**Methyl glucopyranoside**

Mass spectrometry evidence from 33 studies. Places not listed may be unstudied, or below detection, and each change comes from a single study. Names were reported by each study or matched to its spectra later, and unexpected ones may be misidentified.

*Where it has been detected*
blood plasma (Homo sapiens)	9 studies
blood serum (Homo sapiens)	3 studies
blood serum (Mus musculus)	3 studies
blood plasma (Mus musculus)	3 studies
right ventricle (Rattus norvegicus)	2 studies
skeletal muscle (Bos taurus)	1 study
edible part (Fragaria x ananassa)	1 study
blood serum (Homo sapiens with Plasmodium falciparum)	1 study
liver (Homo sapiens)	1 study
feces (Homo sapiens)	1 study
fallopian tube epithelial cells (Homo sapiens)	1 study
ovarian cancer cells (Homo sapiens)	1 study
cerebrospinal fluid (Homo sapiens)	1 study
edible part (Lactuca sativa)	1 study
cecal contents (Mus musculus)	1 study
cecal contents (Mus musculus with Clostridioides difficile)	1 study
lung (Mus musculus)	1 study
blood plasma (Mus musculus with Plasmodium chabaudi)	1 study
heart (Mus musculus)	1 study
colon mucosa (Mus musculus)	1 study
bronchoalveolar lavage fluid (Mus musculus)	1 study
gastrocnemius muscle (Mus musculus)	1 study
edible part (Ocimum basilicum)	1 study
leaf (Panicum maximum)	1 study
edible part (Prunus persica)	1 study
hippocampus (Rattus norvegicus)	1 study
blood plasma (Rattus norvegicus)	1 study
edible part (Spinacia oleracea)	1 study
edible part (Zea mays)	1 study
leaf (Zea mays)	1 study
kernel (Zea mays)	1 study

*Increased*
bronchoalveolar lavage fluid of adult male C57BL/6 mice; bleomycin (1 week) vs saline: 3.2-fold (n=6)
bronchoalveolar lavage fluid of adult male C57BL/6 mice; bleomycin (2 weeks) vs saline: 2.9-fold (n=6)
bronchoalveolar lavage fluid of adult male C57BL/6 mice; bleomycin (4 weeks) vs saline: 1.7-fold (n=6)
cecal content of cefoperazone-treated adult C57BL/6 mice; 30 h after C. difficile challenge vs before challenge: 2.1-fold (n=7)

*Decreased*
EDTA blood plasma of 10-month-old male db/db mice vs EDTA blood plasma of 10-month-old male db/m mice; db/db diabetic vs db/m control, both at daytime (ZT5): 37-fold (n=4)
EDTA blood plasma of 10-month-old male db/db mice vs EDTA blood plasma of 10-month-old male db/m mice; db/db diabetic vs db/m control, both at night (ZT17): 60-fold (n=3)
blood plasma of obese adults vs blood plasma of lean adults without neuropathy; obesity without neuropathy vs lean controls: 2.8-fold (n=43)
blood plasma of obese adults vs blood plasma of lean adults without neuropathy; obese with neuropathy vs lean controls: 2.5-fold (n=43)
blood plasma of healthy adults with overweight or obesity; high-dose glucagon infusion 71 h vs before infusion: 3.1-fold (n=10)
blood plasma of healthy adults with overweight or obesity; high-dose glucagon vs placebo, both at 71 h of infusion: 4.2-fold (n=10)
blood plasma of older adults from the COPDGene cohort; current smokers vs never smokers: 1.7-fold (n=65)
serum of adult male C57BL/6J mice; antibiotic cocktail vs normal drinking water, both exposed to air: 2.7-fold (n=7)
serum of children; Plasmodium falciparum malaria vs before infection: 2-fold (n=99)
serum of children from Burkina Faso; Plasmodium falciparum infection vs non-infected: 1.7-fold (n=53)
serum of adult male C57BL/6J mice; offspring high-fat diet vs control diet, mothers on control diet: 2.7-fold (n=7)
gastrocnemius muscle of young (8-week-old) male mice; KPC tumor-bearing vs saline control, young mice: 1.8-fold (n=5)
lung tissue of adult male C57BL/6J mice; antibiotics vs control water, both in air: 2.8-fold (n=7)